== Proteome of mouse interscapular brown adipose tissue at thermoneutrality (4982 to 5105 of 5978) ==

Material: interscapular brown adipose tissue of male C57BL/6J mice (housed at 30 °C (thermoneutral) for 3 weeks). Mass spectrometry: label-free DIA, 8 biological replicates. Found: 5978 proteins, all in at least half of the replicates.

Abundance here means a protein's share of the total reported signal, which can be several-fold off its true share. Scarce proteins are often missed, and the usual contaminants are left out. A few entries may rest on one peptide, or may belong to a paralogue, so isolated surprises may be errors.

{"rank": 4982, "gene name": "Atp6ap1", "accession": "Q9R1Q9", "protein name": "V-type proton ATPase subunit S1", "share (ppm)": 3.1}
{"rank": 4983, "gene name": "Wac", "accession": "Q924H7", "protein name": "WW domain-containing adapter protein with coiled-coil", "share (ppm)": 3.1}
{"rank": 4984, "gene name": "Pdpk1", "accession": "Q9Z2A0", "protein name": "3-phosphoinositide-dependent protein kinase 1", "share (ppm)": 3.1}
{"rank": 4985, "gene name": "Pusl1", "accession": "A2ADA5", "protein name": "tRNA pseudouridine synthase-like 1", "share (ppm)": 3.1}
{"rank": 4986, "gene name": "Ecd", "accession": "Q9CS74", "protein name": "Protein ecdysoneless homolog", "share (ppm)": 3.1}
{"rank": 4987, "gene name": "Eloa", "accession": "Q8CB77", "protein name": "Elongin-A", "share (ppm)": 3.1}
{"rank": 4988, "gene name": "Tcaf2", "accession": "Q921K8", "protein name": "TRPM8 channel-associated factor 2", "share (ppm)": 3.1}
{"rank": 4989, "gene name": "Rnf2", "accession": "Q9CQJ4", "protein name": "E3 ubiquitin-protein ligase RING2", "share (ppm)": 3.1}
{"rank": 4990, "gene name": "Nup85", "accession": "Q8R480", "protein name": "Nuclear pore complex protein Nup85", "share (ppm)": 3.1}
{"rank": 4991, "gene name": "Snap47", "accession": "Q8R570", "protein name": "Synaptosomal-associated protein 47", "share (ppm)": 3.1}
{"rank": 4992, "gene name": "Mcf2l", "accession": "Q64096", "protein name": "Guanine nucleotide exchange factor DBS", "share (ppm)": 3.1}
{"rank": 4993, "gene name": "Rpa1", "accession": "Q8VEE4", "protein name": "Replication protein A 70 kDa DNA-binding subunit", "share (ppm)": 3.1}
{"rank": 4994, "gene name": "Mfsd8", "accession": "Q8BH31", "protein name": "Major facilitator superfamily domain-containing protein 8", "share (ppm)": 3.1}
{"rank": 4995, "gene name": "Maea", "accession": "Q4VC33", "protein name": "E3 ubiquitin-protein transferase MAEA", "share (ppm)": 3.1}
{"rank": 4996, "gene name": "Exosc10", "accession": "P56960", "protein name": "Exosome complex component 10", "share (ppm)": 3.1}
{"rank": 4997, "gene name": "Prelid3b", "accession": "Q9CYY7", "protein name": "PRELI domain containing protein 3B", "share (ppm)": 3.1}
{"rank": 4998, "gene name": "Wdr18", "accession": "Q4VBE8", "protein name": "WD repeat-containing protein 18", "share (ppm)": 3.1}
{"rank": 4999, "gene name": "Cnnm2", "accession": "Q3TWN3", "protein name": "Metal transporter CNNM2", "share (ppm)": 3.1}
{"rank": 5000, "gene name": "Aatf", "accession": "Q9JKX4", "protein name": "Protein AATF", "share (ppm)": 3.1}
{"rank": 5001, "gene name": "Heatr5a", "accession": "Q5PRF0", "protein name": "HEAT repeat-containing protein 5A", "share (ppm)": 3.1}
{"rank": 5002, "gene name": "Txlnb", "accession": "Q8VBT1", "protein name": "Beta-taxilin", "share (ppm)": 3.1}
{"rank": 5003, "gene name": "Cyp51a1", "accession": "Q8K0C4", "protein name": "Lanosterol 14-alpha demethylase", "share (ppm)": 3.1}
{"rank": 5004, "gene name": "Sash1", "accession": "P59808", "protein name": "SAM and SH3 domain-containing protein 1", "share (ppm)": 3}
{"rank": 5005, "gene name": "Plxnd1", "accession": "Q3UH93", "protein name": "Plexin-D1", "share (ppm)": 3}
{"rank": 5006, "gene name": "Bysl", "accession": "O54825", "protein name": "Bystin", "share (ppm)": 3}
{"rank": 5007, "gene name": "Filip1", "accession": "Q9CS72", "protein name": "Filamin-A-interacting protein 1", "share (ppm)": 3}
{"rank": 5008, "gene name": "Acot8", "accession": "P58137", "protein name": "Acyl-coenzyme A thioesterase 8", "share (ppm)": 3}
{"rank": 5009, "gene name": "Shroom4", "accession": "Q1W617", "protein name": "Protein Shroom4", "share (ppm)": 3}
{"rank": 5010, "gene name": "Ophn1", "accession": "Q99J31", "protein name": "Oligophrenin-1", "share (ppm)": 3}
{"rank": 5011, "gene name": "Irak4", "accession": "Q8R4K2", "protein name": "Interleukin-1 receptor-associated kinase 4", "share (ppm)": 3}
{"rank": 5012, "gene name": "Igkv5-48", "accession": "P01642", "protein name": "Immunoglobulin kappa variable 5-48", "share (ppm)": 3}
{"rank": 5013, "gene name": "Myo5b", "accession": "P21271", "protein name": "Unconventional myosin-Vb", "share (ppm)": 3}
{"rank": 5014, "gene name": "Trim32", "accession": "Q8CH72", "protein name": "E3 ubiquitin-protein ligase TRIM32", "share (ppm)": 3}
{"rank": 5015, "gene name": "Siglec1", "accession": "Q62230", "protein name": "Sialoadhesin", "share (ppm)": 3}
{"rank": 5016, "gene name": "Slc5a6", "accession": "Q5U4D8", "protein name": "Sodium-dependent multivitamin transporter", "share (ppm)": 3}
{"rank": 5017, "gene name": "Fxyd2", "accession": "Q04646", "protein name": "Sodium/potassium-transporting ATPase subunit gamma", "share (ppm)": 3}
{"rank": 5018, "gene name": "Pigt", "accession": "Q8BXQ2", "protein name": "GPI-anchor transamidase component PIGT", "share (ppm)": 3}
{"rank": 5019, "gene name": "Rps6ka4", "accession": "Q9Z2B9", "protein name": "Ribosomal protein S6 kinase alpha-4", "share (ppm)": 3}
{"rank": 5020, "gene name": "Ncdn", "accession": "Q9Z0E0", "protein name": "Neurochondrin", "share (ppm)": 3}
{"rank": 5021, "gene name": "Bop1", "accession": "P97452", "protein name": "Ribosome biogenesis protein BOP1", "share (ppm)": 3}
{"rank": 5022, "gene name": "Borcs8", "accession": "Q9D6Y4", "protein name": "BLOC-1-related complex subunit 8", "share (ppm)": 3}
{"rank": 5023, "gene name": "Meaf6", "accession": "Q2VPQ9", "protein name": "Chromatin modification-related protein MEAF6", "share (ppm)": 3}
{"rank": 5024, "gene name": "Dph2", "accession": "Q9CR25", "protein name": "2-(3-amino-3-carboxypropyl)histidine synthase subunit 2", "share (ppm)": 3}
{"rank": 5025, "gene name": "Ube3b", "accession": "Q9ES34", "protein name": "Ubiquitin-protein ligase E3B", "share (ppm)": 3}
{"rank": 5026, "gene name": "Snap25", "accession": "P60879", "protein name": "Synaptosomal-associated protein 25", "share (ppm)": 3}
{"rank": 5027, "gene name": "Gp9", "accession": "O88186", "protein name": "Platelet glycoprotein IX", "share (ppm)": 3}
{"rank": 5028, "gene name": "Lcn10", "accession": "Q810Z1", "protein name": "Epididymal-specific lipocalin-10", "share (ppm)": 3}
{"rank": 5029, "gene name": "Polr1c", "accession": "P52432", "protein name": "DNA-directed RNA polymerases I and III subunit RPAC1", "share (ppm)": 3}
{"rank": 5030, "gene name": "Wwtr1", "accession": "Q9EPK5", "protein name": "WW domain-containing transcription regulator protein 1", "share (ppm)": 3}
{"rank": 5031, "gene name": "Lrrc25", "accession": "Q8K1T1", "protein name": "Leucine-rich repeat-containing protein 25", "share (ppm)": 3}
{"rank": 5032, "gene name": "Chtop", "accession": "Q9CY57", "protein name": "Chromatin target of PRMT1 protein", "share (ppm)": 3}
{"rank": 5033, "gene name": "B1ARW8", "accession": "B1ARW8", "protein name": "Uncharacterized protein C1orf122 homolog", "share (ppm)": 3}
{"rank": 5034, "gene name": "Alg14", "accession": "Q9D081", "protein name": "UDP-N-acetylglucosamine transferase subunit ALG14", "share (ppm)": 3}
{"rank": 5035, "gene name": "Ankle2", "accession": "Q6P1H6", "protein name": "Ankyrin repeat and LEM domain-containing protein 2", "share (ppm)": 3}
{"rank": 5036, "gene name": "Elovl5", "accession": "Q8BHI7", "protein name": "Very long chain fatty acid elongase 5", "share (ppm)": 3}
{"rank": 5037, "gene name": "Clec2d", "accession": "Q91V08", "protein name": "C-type lectin domain family 2 member D", "share (ppm)": 3}
{"rank": 5038, "gene name": "Sgca", "accession": "P82350", "protein name": "Alpha-sarcoglycan", "share (ppm)": 2.9}
{"rank": 5039, "gene name": "Stxbp5", "accession": "Q8K400", "protein name": "Syntaxin-binding protein 5", "share (ppm)": 2.9}
{"rank": 5040, "gene name": "Nqo1", "accession": "Q64669", "protein name": "NAD(P)H dehydrogenase [quinone] 1", "share (ppm)": 2.9}
{"rank": 5041, "gene name": "Rmnd5a", "accession": "Q80YQ8", "protein name": "E3 ubiquitin-protein ligase RMND5A", "share (ppm)": 2.9}
{"rank": 5042, "gene name": "Ubr3", "accession": "Q5U430", "protein name": "E3 ubiquitin-protein ligase UBR3", "share (ppm)": 2.9}
{"rank": 5043, "gene name": "Scn1b", "accession": "P97952", "protein name": "Sodium channel regulatory subunit beta-1", "share (ppm)": 2.9}
{"rank": 5044, "gene name": "Max", "accession": "P28574", "protein name": "Protein max", "share (ppm)": 2.9}
{"rank": 5045, "gene name": "Ankrd46", "accession": "Q8BTZ5", "protein name": "Ankyrin repeat domain-containing protein 46", "share (ppm)": 2.9}
{"rank": 5046, "gene name": "Tmem214", "accession": "Q8BM55", "protein name": "Transmembrane protein 214", "share (ppm)": 2.9}
{"rank": 5047, "gene name": "Glipr2", "accession": "Q9CYL5", "protein name": "Golgi-associated plant pathogenesis-related protein 1", "share (ppm)": 2.9}
{"rank": 5048, "gene name": "Cox10", "accession": "Q8CFY5", "protein name": "Protoheme IX farnesyltransferase, mitochondrial", "share (ppm)": 2.9}
{"rank": 5049, "gene name": "Il6st", "accession": "Q00560", "protein name": "Interleukin-6 receptor subunit beta", "share (ppm)": 2.9}
{"rank": 5050, "gene name": "Znf638", "accession": "Q61464", "protein name": "Zinc finger protein 638", "share (ppm)": 2.9}
{"rank": 5051, "gene name": "Alg13", "accession": "Q9D8C3", "protein name": "UDP-N-acetylglucosamine transferase subunit ALG13", "share (ppm)": 2.9}
{"rank": 5052, "gene name": "Rabgap1l", "accession": "A6H6A9", "protein name": "Rab GTPase-activating protein 1-like", "share (ppm)": 2.9}
{"rank": 5053, "gene name": "Dpf3", "accession": "P58269", "protein name": "Zinc finger protein DPF3", "share (ppm)": 2.9}
{"rank": 5054, "gene name": "Bloc1s3", "accession": "Q5U5M8", "protein name": "Biogenesis of lysosome-related organelles complex 1 subunit 3", "share (ppm)": 2.9}
{"rank": 5055, "gene name": "Ankrd13a", "accession": "Q80UP5", "protein name": "Ankyrin repeat domain-containing protein 13A", "share (ppm)": 2.9}
{"rank": 5056, "gene name": "Gramd4", "accession": "Q8CB44", "protein name": "GRAM domain-containing protein 4", "share (ppm)": 2.9}
{"rank": 5057, "gene name": "Xpot", "accession": "Q9CRT8", "protein name": "Exportin-T", "share (ppm)": 2.9}
{"rank": 5058, "gene name": "Ptk2b", "accession": "Q9QVP9", "protein name": "Protein-tyrosine kinase 2-beta", "share (ppm)": 2.9}
{"rank": 5059, "gene name": "Srr", "accession": "Q9QZX7", "protein name": "Serine racemase", "share (ppm)": 2.9}
{"rank": 5060, "gene name": "Cdk9", "accession": "Q99J95", "protein name": "Cyclin-dependent kinase 9", "share (ppm)": 2.9}
{"rank": 5061, "gene name": "Nt5dc1", "accession": "Q8C5P5", "protein name": "5'-nucleotidase domain-containing protein 1", "share (ppm)": 2.9}
{"rank": 5062, "gene name": "Prkg1", "accession": "P0C605", "protein name": "cGMP-dependent protein kinase 1", "share (ppm)": 2.9}
{"rank": 5063, "gene name": "Ppp1r3a", "accession": "Q99MR9", "protein name": "Protein phosphatase 1 regulatory subunit 3A", "share (ppm)": 2.9}
{"rank": 5064, "gene name": "Mndal/Ifi204", "accession": "D0QMC3", "protein name": "Myeloid cell nuclear differentiation antigen-like protein", "share (ppm)": 2.9}
{"rank": 5065, "gene name": "Arhgap24", "accession": "Q8C4V1", "protein name": "Rho GTPase-activating protein 24", "share (ppm)": 2.9}
{"rank": 5066, "gene name": "Hmgcs2", "accession": "P54869", "protein name": "Hydroxymethylglutaryl-CoA synthase, mitochondrial", "share (ppm)": 2.9}
{"rank": 5067, "gene name": "Aagab", "accession": "Q8R2R3", "protein name": "Alpha- and gamma-adaptin-binding protein p34", "share (ppm)": 2.9}
{"rank": 5068, "gene name": "Stard7", "accession": "Q8R1R3", "protein name": "StAR-related lipid transfer protein 7, mitochondrial", "share (ppm)": 2.9}
{"rank": 5069, "gene name": "Igkv9-120", "accession": "P01639", "protein name": "Immunoglobulin kappa chain variable 9-120", "share (ppm)": 2.9}
{"rank": 5070, "gene name": "Rcc1l", "accession": "Q9CYF5", "protein name": "RCC1-like G exchanging factor-like protein", "share (ppm)": 2.9}
{"rank": 5071, "gene name": "Lrch3", "accession": "Q8BVU0", "protein name": "DISP complex protein LRCH3", "share (ppm)": 2.8}
{"rank": 5072, "gene name": "Fut8", "accession": "Q9WTS2", "protein name": "Alpha-(1,6)-fucosyltransferase", "share (ppm)": 2.8}
{"rank": 5073, "gene name": "Atp1b2", "accession": "P14231", "protein name": "Sodium/potassium-transporting ATPase subunit beta-2", "share (ppm)": 2.8}
{"rank": 5074, "gene name": "Luc7l", "accession": "Q9CYI4", "protein name": "Putative RNA-binding protein Luc7-like 1", "share (ppm)": 2.8}
{"rank": 5075, "gene name": "Irs1", "accession": "P35569", "protein name": "Insulin receptor substrate 1", "share (ppm)": 2.8}
{"rank": 5076, "gene name": "Cd82", "accession": "P40237", "protein name": "CD82 antigen", "share (ppm)": 2.8}
{"rank": 5077, "gene name": "Fdft1", "accession": "P53798", "protein name": "Squalene synthase", "share (ppm)": 2.8}
{"rank": 5078, "gene name": "Cplx2", "accession": "P84086", "protein name": "Complexin-2", "share (ppm)": 2.8}
{"rank": 5079, "gene name": "Nat8l", "accession": "Q3UGX3", "protein name": "N-acetylaspartate synthetase", "share (ppm)": 2.8}
{"rank": 5080, "gene name": "Vps52", "accession": "Q8C754", "protein name": "Vacuolar protein sorting-associated protein 52 homolog", "share (ppm)": 2.8}
{"rank": 5081, "gene name": "Pcdha4/Pcdhga4", "accession": "O88689", "protein name": "Protocadherin alpha-4", "share (ppm)": 2.8}
{"rank": 5082, "gene name": "Cwf19l1", "accession": "Q8CI33", "protein name": "CWF19-like protein 1", "share (ppm)": 2.8}
{"rank": 5083, "gene name": "Smarca4/Smarca2", "accession": "Q3TKT4", "protein name": "SWI/SNF-related matrix-associated actin-dependent regulator of chromatin subfamily A member 4", "share (ppm)": 2.8}
{"rank": 5084, "gene name": "Epx", "accession": "P49290", "protein name": "Eosinophil peroxidase", "share (ppm)": 2.8}
{"rank": 5085, "gene name": "Lrrc8c", "accession": "Q8R502", "protein name": "Volume-regulated anion channel subunit LRRC8C", "share (ppm)": 2.8}
{"rank": 5086, "gene name": "Cox6a2", "accession": "P43023", "protein name": "Cytochrome c oxidase subunit 6A2, mitochondrial", "share (ppm)": 2.8}
{"rank": 5087, "gene name": "Washc5", "accession": "Q8C2E7", "protein name": "WASH complex subunit 5", "share (ppm)": 2.8}
{"rank": 5088, "gene name": "Ttc29", "accession": "Q80VM3", "protein name": "Tetratricopeptide repeat protein 29", "share (ppm)": 2.8}
{"rank": 5089, "gene name": "Fam219a", "accession": "Q9D772", "protein name": "Protein FAM219A", "share (ppm)": 2.8}
{"rank": 5090, "gene name": "Gorasp1", "accession": "Q91X51", "protein name": "Golgi reassembly-stacking protein 1", "share (ppm)": 2.8}
{"rank": 5091, "gene name": "Fkbpl", "accession": "O35450", "protein name": "FK506-binding protein-like", "share (ppm)": 2.8}
{"rank": 5092, "gene name": "Fstl1", "accession": "Q62356", "protein name": "Follistatin-related protein 1", "share (ppm)": 2.8}
{"rank": 5093, "gene name": "Dip2b", "accession": "Q3UH60", "protein name": "Disco-interacting protein 2 homolog B", "share (ppm)": 2.8}
{"rank": 5094, "gene name": "Crocc", "accession": "Q8CJ40", "protein name": "Rootletin", "share (ppm)": 2.7}
{"rank": 5095, "gene name": "Jmjd7", "accession": "P0C872", "protein name": "Bifunctional peptidase and (3S)-lysyl hydroxylase Jmjd7", "share (ppm)": 2.7}
{"rank": 5096, "gene name": "Atp6v0a2/Atp6v0a1", "accession": "P15920", "protein name": "V-type proton ATPase 116 kDa subunit a 2", "share (ppm)": 2.7}
{"rank": 5097, "gene name": "Sh3bp5", "accession": "Q9Z131", "protein name": "SH3 domain-binding protein 5", "share (ppm)": 2.7}
{"rank": 5098, "gene name": "Ppp4r1", "accession": "Q8K2V1", "protein name": "Serine/threonine-protein phosphatase 4 regulatory subunit 1", "share (ppm)": 2.7}
{"rank": 5099, "gene name": "P3h1", "accession": "Q3V1T4", "protein name": "Prolyl 3-hydroxylase 1", "share (ppm)": 2.7}
{"rank": 5100, "gene name": "Sipa1", "accession": "P46062", "protein name": "Signal-induced proliferation-associated protein 1", "share (ppm)": 2.7}
{"rank": 5101, "gene name": "Pex11b", "accession": "Q9Z210", "protein name": "Peroxisomal membrane protein 11B", "share (ppm)": 2.7}
{"rank": 5102, "gene name": "Synj1", "accession": "Q8CHC4", "protein name": "Synaptojanin-1", "share (ppm)": 2.7}
{"rank": 5103, "gene name": "Ankmy2", "accession": "Q3TPE9", "protein name": "Ankyrin repeat and MYND domain-containing protein 2", "share (ppm)": 2.7}
{"rank": 5104, "gene name": "Tbc1d8b", "accession": "A3KGB4", "protein name": "TBC1 domain family member 8B", "share (ppm)": 2.7}
{"rank": 5105, "gene name": "Ngfr", "accession": "Q9Z0W1", "protein name": "Tumor necrosis factor receptor superfamily member 16", "share (ppm)": 2.7}